# Proteome of female rat spinal cord, control animals (1 to 348 of 4878)

Spinal cord was taken from control female rats in a study of sex differences in astrocyte-driven plasticity at spinal pain-signalling synapses. Other groups had astrocytic Gq or Gi signalling activated through engineered receptors. In males, that activation produced synaptic depression or potentiation, but it did not in females. These untreated females provide the baseline spinal cord protein composition for that comparison.

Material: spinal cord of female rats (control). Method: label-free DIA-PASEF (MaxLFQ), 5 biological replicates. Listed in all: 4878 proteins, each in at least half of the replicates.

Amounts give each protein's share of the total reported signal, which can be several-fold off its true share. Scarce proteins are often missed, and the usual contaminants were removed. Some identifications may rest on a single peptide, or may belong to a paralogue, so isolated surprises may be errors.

1. Nefl Neurofilament light polypeptide | 0.83%
2. Acta1/Acta2/Actb/… Actin, alpha skeletal muscle | 0.7%
3. Mbp Myelin basic protein | 0.69%
4. Actb/Actg1 Actin, cytoplasmic 1 | 0.67%
5. Tuba1a/Tuba1b/Tuba1c/… Tubulin alpha-1A chain | 0.66%
6. Cnp 2',3'-cyclic-nucleotide 3'-phosphodiesterase | 0.66%
7. Atp1a2/Atp1a3 Sodium/potassium-transporting ATPase subunit alpha-2 | 0.65%
8. H2ac18/H2ac25/H2aj/… Histone H2A type 2-A | 0.65%
9. Gfap Glial fibrillary acidic protein | 0.63%
10. Plp1 Myelin proteolipid protein | 0.62%
11. Ina/Nefl/Nefm Alpha-internexin | 0.6%
12. Atp12a/Atp1a2/Atp1a3/… Potassium-transporting ATPase alpha chain 2 | 0.59%
13. Dpysl2 Dihydropyrimidinase-related protein 2 | 0.58%
14. Slc25a4/Slc25a5 ADP/ATP translocase 1 | 0.57%
15. H2bc1 Histone H2B type 1-A | 0.53%
16. Ywhab/Ywhae/Ywhag/… 14-3-3 protein beta/alpha | 0.49%
17. Mdh2 Malate dehydrogenase, mitochondrial | 0.48%
18. H4c2 Histone H4 | 0.47%
19. Hspa1a/Hspa1b/Hspa1l/… Heat shock 70 kDa protein 1A | 0.47%
20. Atp5f1a ATP synthase F(1) complex subunit alpha, mitochondrial | 0.46%
21. Atp1a3 Sodium/potassium-transporting ATPase subunit alpha-3 | 0.46%
22. Aldoa Fructose-bisphosphate aldolase A | 0.45%
23. Pkm Pyruvate kinase PKM | 0.44%
24. Nefm Neurofilament medium polypeptide | 0.44%
25. Ckb Creatine kinase B-type | 0.43%
26. Mdh1 Malate dehydrogenase, cytoplasmic | 0.43%
27. Atp1b1 Sodium/potassium-transporting ATPase subunit beta-1 | 0.43%
28. Nefh Neurofilament heavy polypeptide | 0.42%
29. Atp1a1/Atp1a2/Atp1a3 Sodium/potassium-transporting ATPase subunit alpha-1 | 0.41%
30. Gapdh/Gapdhs Glyceraldehyde-3-phosphate dehydrogenase | 0.4%
31. H3-3b Histone H3.3 | 0.39%
32. Hsp90aa1/Hsp90ab1 Heat shock protein HSP 90-alpha | 0.39%
33. Ywhag 14-3-3 protein gamma | 0.39%
34. H1-4 Histone H1.4 | 0.38%
35. Rps27a/Uba52/Ubb/… Ubiquitin-ribosomal protein eS31 fusion protein | 0.38%
36. Slc25a3 Solute carrier family 25 member 3 | 0.38%
37. Pklr/Pkm Pyruvate kinase PKLR | 0.37%
38. Glud1 Glutamate dehydrogenase 1, mitochondrial | 0.37%
39. Tubb2a Tubulin beta-2A chain | 0.36%
40. Tuba4a Tubulin alpha-4A chain | 0.36%
41. Slc1a2 Excitatory amino acid transporter 2 | 0.36%
42. Gdi1/Gdi2 Rab GDP dissociation inhibitor alpha | 0.35%
43. Hspa8 Heat shock cognate 71 kDa protein | 0.33%
44. Atp5f1b ATP synthase F(1) complex catalytic subunit beta, mitochondrial | 0.33%
45. Eef1a1/Eef1a2 Elongation factor 1-alpha 1 | 0.32%
46. Tubb3/Tubb4b/Tubb5 Tubulin beta-3 chain | 0.32%
47. Mt-co2 Cytochrome c oxidase subunit 2 | 0.31%
48. Rab10/Rab12/Rab14/… Ras-related protein Rab-10 | 0.31%
49. Aldoc Fructose-bisphosphate aldolase C | 0.31%
50. Stxbp1 Syntaxin-binding protein 1 | 0.31%
51. Tubb4b Tubulin beta-4B chain | 0.31%
52. Crmp1/Dpysl2/Dpysl3 Dihydropyrimidinase-related protein 1 | 0.3%
53. Atp4a Potassium-transporting ATPase alpha chain 1 | 0.3%
54. Ldhb L-lactate dehydrogenase B chain | 0.3%
55. Gnb1/Gnb2/Gnb3/… Guanine nucleotide-binding protein G(I)/G(S)/G(T) subunit beta-1 | 0.3%
56. Slc25a5 ADP/ATP translocase 2 | 0.3%
57. Got2 Aspartate aminotransferase, mitochondrial | 0.29%
58. Aco2 Aconitate hydratase, mitochondrial | 0.29%
59. Eno1 Alpha-enolase | 0.29%
60. Cfl1 Cofilin-1 | 0.28%
61. Cs Citrate synthase, mitochondrial | 0.27%
62. Trap1 Heat shock protein 75 kDa, mitochondrial | 0.27%
63. Glul Glutamine synthetase | 0.27%
64. Uchl1 Ubiquitin carboxyl-terminal hydrolase isozyme L1 | 0.27%
65. Tubb5 Tubulin beta-5 chain | 0.27%
66. Gnao1 Guanine nucleotide-binding protein G(o) subunit alpha | 0.27%
67. Tubb2b Tubulin beta-2B chain | 0.26%
68. Cldn11 Claudin-11 | 0.26%
69. PAmCherry | 0.26%
70. Hspa1l/Hspa2/Hspa5/… Heat shock 70 kDa protein 1-like | 0.26%
71. Hspa2/Hspa8 Heat shock-related 70 kDa protein 2 | 0.25%
72. Ywhaz 14-3-3 protein zeta/delta | 0.25%
73. Ppia Peptidyl-prolyl cis-trans isomerase A | 0.25%
74. Cltc Clathrin heavy chain 1 | 0.24%
75. Sod1 Superoxide dismutase [Cu-Zn] | 0.24%
76. Idh3a Isocitrate dehydrogenase [NAD] subunit alpha, mitochondrial | 0.24%
77. Vdac1 Non-selective voltage-gated ion channel VDAC1 | 0.24%
78. Thy1 Thy-1 membrane glycoprotein | 0.24%
79. Rab3a Ras-related protein Rab-3A | 0.24%
80. Slc6a11 Sodium- and chloride-dependent GABA transporter 3 | 0.24%
81. Camk2a/Camk2b/Camk2d/… Calcium/calmodulin-dependent protein kinase type II subunit alpha | 0.24%
82. Stx1b Syntaxin-1B | 0.23%
83. Hk1 Hexokinase-1 | 0.23%
84. Pgk1 Phosphoglycerate kinase 1 | 0.23%
85. Sirt2 NAD-dependent protein deacetylase sirtuin-2 | 0.22%
86. Pdha1 Pyruvate dehydrogenase E1 component subunit alpha, somatic form, mitochondrial | 0.22%
87. Actg1 Actin, cytoplasmic 2 | 0.22%
88. Uqcrc1 Cytochrome b-c1 complex subunit 1, mitochondrial | 0.22%
89. Pdhb Pyruvate dehydrogenase E1 component subunit beta, mitochondrial | 0.22%
90. Ldha L-lactate dehydrogenase A chain | 0.22%
91. Dnm1 Dynamin-1 | 0.22%
92. Hsp90ab1 Heat shock protein HSP 90-beta | 0.22%
93. Ncam1 Neural cell adhesion molecule 1 | 0.21%
94. Uqcrc2 Cytochrome b-c1 complex subunit 2, mitochondrial | 0.21%
95. Nsf Vesicle-fusing ATPase | 0.21%
96. Eno2 Gamma-enolase | 0.21%
97. Arhgdia Rho GDP-dissociation inhibitor 1 | 0.21%
98. Pebp1 Phosphatidylethanolamine-binding protein 1 | 0.2%
99. Syt2 Synaptotagmin-2 | 0.2%
100. Ywhae 14-3-3 protein epsilon | 0.2%
101. Syp Synaptophysin | 0.2%
102. Arf1/Arf2/Arf3 ADP-ribosylation factor 1 | 0.2%
103. Bcas1 Breast carcinoma-amplified sequence 1 homolog | 0.2%
104. Syn1 Synapsin-1 | 0.2%
105. Rac1 Ras-related C3 botulinum toxin substrate 1 | 0.19%
106. Dlat Dihydrolipoyllysine-residue acetyltransferase component of pyruvate dehydrogenase complex, mitochondrial | 0.19%
107. Vdac2 Non-selective voltage-gated ion channel VDAC2 | 0.19%
108. Sncb Beta-synuclein | 0.19%
109. Atp6v1b2 V-type proton ATPase subunit B, brain isoform | 0.19%
110. Hnrnpa2b1 Heterogeneous nuclear ribonucleoproteins A2/B1 | 0.19%
111. Mog Myelin-oligodendrocyte glycoprotein | 0.19%
112. Hbb Hemoglobin subunit beta-1 | 0.19%
113. Got1 Aspartate aminotransferase, cytoplasmic | 0.18%
114. Abat 4-aminobutyrate aminotransferase, mitochondrial | 0.18%
115. Rtn3 Reticulon-3 | 0.18%
116. Tpi1 Triosephosphate isomerase | 0.17%
117. Pfn2 Profilin-2 | 0.17%
118. Atp5f1c ATP synthase F(1) complex subunit gamma, mitochondrial | 0.17%
119. Cntn1 Contactin-1 | 0.17%
120. Nme1/Nme2 Nucleoside diphosphate kinase A | 0.17%
121. Pygb Glycogen phosphorylase, brain form | 0.17%
122. Prdx1 Peroxiredoxin-1 | 0.17%
123. Ahcyl1 S-adenosylhomocysteine hydrolase-like protein 1 | 0.17%
124. Ckmt1 Creatine kinase U-type, mitochondrial | 0.16%
125. Calm1/Calm2/Calm3 Calmodulin-1 | 0.16%
126. Prdx2 Peroxiredoxin-2 | 0.16%
127. Atp5pb ATP synthase peripheral stalk subunit b, mitochondrial | 0.16%
128. Ctbp1/Ctbp2 C-terminal-binding protein 1 | 0.16%
129. Camk2b/Camk2d/Camk2g Calcium/calmodulin-dependent protein kinase type II subunit beta | 0.15%
130. Rap1a/Rap1b Ras-related protein Rap-1A | 0.15%
131. Atp1b2 Sodium/potassium-transporting ATPase subunit beta-2 | 0.15%
132. Syt1/Syt2/Syt5 Synaptotagmin-1 | 0.15%
133. Prph Peripherin | 0.15%
134. Map6 Microtubule-associated protein 6 | 0.15%
135. Pgam1/Pgam2 Phosphoglycerate mutase 1 | 0.15%
136. Hspd1 60 kDa heat shock protein, mitochondrial | 0.15%
137. Park7 Parkinson disease protein 7 homolog | 0.15%
138. Snca/Sncb Alpha-synuclein | 0.15%
139. Syn2 Synapsin-2 | 0.15%
140. Timm44 Mitochondrial import inner membrane translocase subunit TIM44 | 0.15%
141. H1-1/H1-4 Histone H1.1 | 0.15%
142. Ywhah 14-3-3 protein eta | 0.15%
143. Atp2b1/Atp2b2/Atp2b3 Plasma membrane calcium-transporting ATPase 1 | 0.14%
144. Sod2 Superoxide dismutase [Mn], mitochondrial | 0.14%
145. Pdia3 Protein disulfide-isomerase A3 | 0.14%
146. Slc4a4 Electrogenic sodium bicarbonate cotransporter 1 | 0.14%
147. Gsn Gelsolin | 0.14%
148. Septin7 Septin-7 | 0.14%
149. Atp5f1d ATP synthase F(1) complex subunit delta, mitochondrial | 0.14%
150. Pfn1 Profilin-1 | 0.14%
151. Ndrg2 Protein NDRG2 | 0.14%
152. Dpysl3 Dihydropyrimidinase-related protein 3 | 0.14%
153. Cycs Cytochrome c, somatic | 0.14%
154. Vsnl1 Visinin-like protein 1 | 0.14%
155. Hspe1 10 kDa heat shock protein, mitochondrial | 0.14%
156. Cox4i1 Cytochrome c oxidase subunit 4 isoform 1, mitochondrial | 0.14%
157. Fkbp1a Peptidyl-prolyl cis-trans isomerase FKBP1A | 0.13%
158. Gpi Glucose-6-phosphate isomerase | 0.13%
159. Tkt Transketolase | 0.13%
160. Mag Myelin-associated glycoprotein | 0.13%
161. Uqcrfs1 Cytochrome b-c1 complex subunit Rieske, mitochondrial | 0.13%
162. Map1b Microtubule-associated protein 1B | 0.13%
163. Basp1 Brain acid soluble protein 1 | 0.13%
164. Canx Calnexin | 0.13%
165. Rhoa Transforming protein RhoA | 0.13%
166. Gap43 Neuromodulin | 0.13%
167. Map1lc3a/Map1lc3b Microtubule-associated protein 1 light chain 3 alpha | 0.13%
168. Tuba1b/Tuba4a Tubulin alpha-1B chain | 0.13%
169. Capzb F-actin-capping protein subunit beta | 0.13%
170. Dld Dihydrolipoyl dehydrogenase, mitochondrial | 0.12%
171. Snap25 Synaptosomal-associated protein 25 | 0.12%
172. Rtn1 Reticulon-1 | 0.12%
173. Rab13/Rab3a/Rab3b/… Ras-related protein Rab-13 | 0.12%
174. Gnai2 Guanine nucleotide-binding protein G(i) subunit alpha-2 | 0.12%
175. Dpysl5 Dihydropyrimidinase-related protein 5 | 0.12%
176. Map1a Microtubule-associated protein 1A | 0.12%
177. Map1s Microtubule-associated protein 1S | 0.12%
178. Ywhaq 14-3-3 protein theta | 0.12%
179. Pabpc1 Polyadenylate-binding protein 1 | 0.12%
180. Phb2 Prohibitin-2 | 0.12%
181. Gnb2/Gnb4 Guanine nucleotide-binding protein G(I)/G(S)/G(T) subunit beta-2 | 0.12%
182. Marcks Myristoylated alanine-rich C-kinase substrate | 0.11%
183. Snap23/Snap25 Synaptosomal-associated protein 23 | 0.11%
184. Cd81 CD81 antigen | 0.11%
185. Hnrnpa3 Heterogeneous nuclear ribonucleoprotein A3 | 0.11%
186. Tppp Tubulin polymerization-promoting protein | 0.11%
187. Sptan1 Spectrin alpha chain, non-erythrocytic 1 | 0.11%
188. Eef1a2 Elongation factor 1-alpha 2 | 0.11%
189. H1-0 Histone H1.0 | 0.11%
190. Gja1 Gap junction alpha-1 protein | 0.11%
191. Lsamp Limbic system-associated membrane protein | 0.11%
192. Tufm Elongation factor Tu, mitochondrial | 0.11%
193. Hint1 Adenosine 5'-monophosphoramidase HINT1 | 0.11%
194. Aqp4 Aquaporin-4 | 0.11%
195. Fth1 Ferritin heavy chain | 0.11%
196. Rab5a Ras-related protein Rab-5A | 0.11%
197. Idh3B Isocitrate dehydrogenase [NAD] subunit beta, mitochondrial | 0.11%
198. Cox5b Cytochrome c oxidase subunit 5B, mitochondrial | 0.11%
199. Atp5po ATP synthase peripheral stalk subunit OSCP, mitochondrial | 0.11%
200. Hnrnpu Heterogeneous nuclear ribonucleoprotein U | 0.11%
201. Atp6v0a1 V-type proton ATPase 116 kDa subunit a 1 | 0.1%
202. Ap2m1 AP-2 complex subunit mu | 0.1%
203. Atp2b2 Plasma membrane calcium-transporting ATPase 2 | 0.1%
204. Anxa2 Annexin A2 | 0.1%
205. Hspa5 Endoplasmic reticulum chaperone BiP | 0.1%
206. Ddt D-dopachrome decarboxylase | 0.1%
207. Ppp3ca/Ppp3cb Protein phosphatase 3 catalytic subunit alpha | 0.1%
208. Ndufs1 NADH-ubiquinone oxidoreductase 75 kDa subunit, mitochondrial | 0.1%
209. Slc25a12 Electrogenic aspartate/glutamate antiporter SLC25A12, mitochondrial | 0.1%
210. Calr Calreticulin | 0.1%
211. Septin11/Septin8 Septin-11 | 0.099%
212. Immt MICOS complex subunit Mic60 | 0.098%
213. Vdac3 Non-selective voltage-gated ion channel VDAC3 | 0.097%
214. Pfkm ATP-dependent 6-phosphofructokinase, muscle type | 0.096%
215. Sdha Succinate dehydrogenase [ubiquinone] flavoprotein subunit, mitochondrial | 0.096%
216. Pura Transcriptional activator protein Pur-alpha | 0.096%
217. H1-5 Histone H1.5 | 0.096%
218. Slc25a11 Mitochondrial 2-oxoglutarate/malate carrier protein | 0.094%
219. Ogdh/Ogdhl 2-oxoglutarate dehydrogenase complex component E1 | 0.094%
220. Rab11a/Rab11b Ras-related protein Rab-11A | 0.094%
221. Hnrnpd Heterogeneous nuclear ribonucleoprotein D0 | 0.093%
222. Pafah1b1 Platelet-activating factor acetylhydrolase IB subunit alpha | 0.093%
223. Rpl23a Large ribosomal subunit protein uL23 | 0.092%
224. Rab1A/Rab1b Ras-related protein Rab-1A | 0.092%
225. Cend1 Cell cycle exit and neuronal differentiation protein 1 | 0.092%
226. Oxct1 Succinyl-CoA:3-ketoacid coenzyme A transferase 1, mitochondrial | 0.092%
227. Uba1 Ubiquitin-like modifier-activating enzyme 1 | 0.092%
228. Sv2a Synaptic vesicle glycoprotein 2A | 0.091%
229. Pfkp ATP-dependent 6-phosphofructokinase, platelet type | 0.09%
230. Dlst Dihydrolipoyllysine-residue succinyltransferase component of 2-oxoglutarate dehydrogenase complex, mitochondrial | 0.09%
231. Slc6a1 Sodium- and chloride-dependent GABA transporter 1 | 0.09%
232. Hsp90b1 Endoplasmin | 0.09%
233. Rpl13 Large ribosomal subunit protein eL13 | 0.09%
234. Des/Krt7/Krt8/… Desmin | 0.09%
235. Rtn4 Reticulon-4 | 0.09%
236. Atp2a2 Sarcoplasmic/endoplasmic reticulum calcium ATPase 2 | 0.089%
237. Vcp Transitional endoplasmic reticulum ATPase | 0.089%
238. Hba1 Hemoglobin subunit alpha-1/2 | 0.089%
239. Pfkl/Pfkm/Pfkp ATP-dependent 6-phosphofructokinase, liver type | 0.089%
240. Rps25 Small ribosomal subunit protein eS25 | 0.088%
241. Rab3c Ras-related protein Rab-3C | 0.088%
242. Ctsd Cathepsin D | 0.087%
243. Asl Argininosuccinate lyase | 0.086%
244. Vamp2 Vesicle-associated membrane protein 2 | 0.086%
245. Ap2a2 AP-2 complex subunit alpha-2 | 0.086%
246. Rps20 Small ribosomal subunit protein uS10 | 0.086%
247. Rps3 Small ribosomal subunit protein uS3 | 0.085%
248. Cadm3 Cell adhesion molecule 3 | 0.084%
249. Rps8 Small ribosomal subunit protein eS8 | 0.084%
250. Gstp1 Glutathione S-transferase P | 0.083%
251. Rab2a Ras-related protein Rab-2A | 0.083%
252. Map2 Microtubule-associated protein 2 | 0.083%
253. Cd59 CD59 glycoprotein | 0.082%
254. Fabp7 Fatty acid-binding protein, brain | 0.081%
255. Qdpr Dihydropteridine reductase | 0.081%
256. Hspa9 Stress-70 protein, mitochondrial | 0.081%
257. Gpm6b Neuronal membrane glycoprotein M6-b | 0.081%
258. Csrp1 Cysteine and glycine-rich protein 1 | 0.081%
259. Slc32a1 Vesicular inhibitory amino acid transporter | 0.081%
260. Reep5 Receptor expression-enhancing protein 5 | 0.081%
261. Atp5mf ATP synthase F(0) complex subunit f, mitochondrial | 0.081%
262. Eef2 Elongation factor 2 | 0.081%
263. Gnai1/Gnai2/Gnai3/… Guanine nucleotide-binding protein G(i) subunit alpha-1 | 0.081%
264. Acat1 Acetyl-CoA acetyltransferase, mitochondrial | 0.08%
265. Txn Thioredoxin | 0.08%
266. Mt-nd5 NADH-ubiquinone oxidoreductase chain 5 | 0.079%
267. Bcat1 Branched-chain-amino-acid aminotransferase, cytosolic | 0.079%
268. Ube2n Ubiquitin-conjugating enzyme E2 N | 0.079%
269. Dync1h1 Cytoplasmic dynein 1 heavy chain 1 | 0.078%
270. Rpl31 Large ribosomal subunit protein eL31 | 0.078%
271. Prdx6 Peroxiredoxin-6 | 0.077%
272. Mapt Microtubule-associated protein tau | 0.077%
273. Gstm2/Gstm4/Gstm5/… Glutathione S-transferase Mu 2 | 0.077%
274. Gna11/Gnaq Guanine nucleotide-binding protein subunit alpha-11 | 0.077%
275. Rab14 Ras-related protein Rab-14 | 0.077%
276. Prdx5 Peroxiredoxin-5, mitochondrial | 0.077%
277. Atp6v1e1 V-type proton ATPase subunit E 1 | 0.077%
278. Gnaq Guanine nucleotide-binding protein G(q) subunit alpha | 0.077%
279. Eef1g Elongation factor 1-gamma | 0.076%
280. Rpl19 Large ribosomal subunit protein eL19 | 0.076%
281. Actr1a Alpha-centractin | 0.075%
282. Sptbn2 Spectrin beta chain, non-erythrocytic 2 | 0.075%
283. Cct4 T-complex protein 1 subunit delta | 0.075%
284. Cox6c2 Cytochrome c oxidase subunit 6C-2 | 0.075%
285. Rab6a Ras-related protein Rab-6A | 0.074%
286. Slc12a5 Solute carrier family 12 member 5 | 0.074%
287. Ndufs2 NADH dehydrogenase [ubiquinone] iron-sulfur protein 2, mitochondrial | 0.074%
288. Vamp1 Vesicle-associated membrane protein 1 | 0.074%
289. Nme2 Nucleoside diphosphate kinase B | 0.074%
290. Arl8b ADP-ribosylation factor-like protein 8B | 0.073%
291. Fh Fumarate hydratase, mitochondrial | 0.073%
292. Acot7 Cytosolic acyl coenzyme A thioester hydrolase | 0.073%
293. Phb1 Prohibitin 1 | 0.072%
294. Kcnab2 Voltage-gated potassium channel subunit beta-2 | 0.072%
295. Phgdh D-3-phosphoglycerate dehydrogenase | 0.071%
296. Cdc42 Cell division control protein 42 homolog | 0.071%
297. Pygm Glycogen phosphorylase, muscle form | 0.071%
298. Auh Methylglutaconyl-CoA hydratase, mitochondrial | 0.071%
299. Cd9 CD9 antigen | 0.07%
300. Lamp5 Lysosome-associated membrane glycoprotein 5 | 0.07%
301. Ran GTP-binding nuclear protein Ran | 0.07%
302. Sdhb Succinate dehydrogenase [ubiquinone] iron-sulfur subunit, mitochondrial | 0.07%
303. Hmgcs1 Hydroxymethylglutaryl-CoA synthase, cytoplasmic | 0.07%
304. Rps14 Small ribosomal subunit protein uS11 | 0.07%
305. Add1 Alpha-adducin | 0.07%
306. Rala/Ralb Ras-related protein Ral-A | 0.069%
307. Tst Thiosulfate sulfurtransferase | 0.069%
308. Bcan Brevican core protein | 0.069%
309. Sncg Gamma-synuclein | 0.068%
310. Rps3a Small ribosomal subunit protein eS1 | 0.068%
311. Rpl8 Large ribosomal subunit protein uL2 | 0.068%
312. Ndufa9 NADH dehydrogenase [ubiquinone] 1 alpha subcomplex subunit 9, mitochondrial | 0.068%
313. Hnrnpa1 Heterogeneous nuclear ribonucleoprotein A1 | 0.067%
314. Etfa Electron transfer flavoprotein subunit alpha, mitochondrial | 0.067%
315. Atp5mg ATP synthase F(0) complex subunit g, mitochondrial | 0.067%
316. Suclg1 Succinate--CoA ligase [ADP/GDP-forming] subunit alpha, mitochondrial | 0.067%
317. Atp6v1c1 V-type proton ATPase subunit C 1 | 0.067%
318. Fabp5 Fatty acid-binding protein 5 | 0.066%
319. Dstn Destrin | 0.066%
320. Atp5f1e ATP synthase F(1) complex subunit epsilon, mitochondrial | 0.066%
321. Snap91 Clathrin coat assembly protein AP180 | 0.066%
322. Septin8 Septin-8 | 0.066%
323. Fscn1 Fascin | 0.066%
324. Psma1 Proteasome subunit alpha type-1 | 0.065%
325. Rps6 Small ribosomal subunit protein eS6 | 0.065%
326. Ndufs4 NADH dehydrogenase [ubiquinone] iron-sulfur protein 4, mitochondrial | 0.065%
327. Hnrnpk Heterogeneous nuclear ribonucleoprotein K | 0.065%
328. Septin2 Septin-2 | 0.065%
329. Gdi2 Rab GDP dissociation inhibitor beta | 0.064%
330. Eml1 Echinoderm microtubule-associated protein-like 1 | 0.064%
331. Camk2d Calcium/calmodulin-dependent protein kinase type II subunit delta | 0.064%
332. Rps2 Small ribosomal subunit protein uS5 | 0.063%
333. Wdr1 WD repeat-containing protein 1 | 0.063%
334. Rpl7 Large ribosomal subunit protein uL30 | 0.063%
335. Ap2b1 AP-2 complex subunit beta | 0.063%
336. Slc6a5 Sodium- and chloride-dependent glycine transporter 2 | 0.063%
337. Cct3 T-complex protein 1 subunit gamma | 0.063%
338. Rps9 Small ribosomal subunit protein uS4 | 0.063%
339. Atp6v0c V-type proton ATPase 16 kDa proteolipid subunit c | 0.063%
340. Ahcy Adenosylhomocysteinase | 0.062%
341. Hras/Kras/Nras GTPase HRas | 0.062%
342. Rps18 Small ribosomal subunit protein uS13 | 0.062%
343. Rab7a Ras-related protein Rab-7a | 0.062%
344. Vat1 Synaptic vesicle membrane protein VAT-1 homolog | 0.062%
345. Eif4a2 Eukaryotic initiation factor 4A-II | 0.062%
346. Pacsin1 Protein kinase C and casein kinase substrate in neurons protein 1 | 0.061%
347. Ptprz1 Receptor-type tyrosine-protein phosphatase zeta | 0.061%
348. Sh3gl1/Sh3gl2 Endophilin-A2 | 0.061%

Among the most abundant proteins are neurofilaments (Nefl, Nefm, Nefh), myelin components (Mbp, Plp1, Cnp) and the astrocyte intermediate filament GFAP. This pattern fits spinal tissue rich in axons, oligodendrocyte myelin and astrocytes. The astrocytic glutamate transporter Slc1a2 and aldolase C are also high, consistent with the substantial astrocyte population.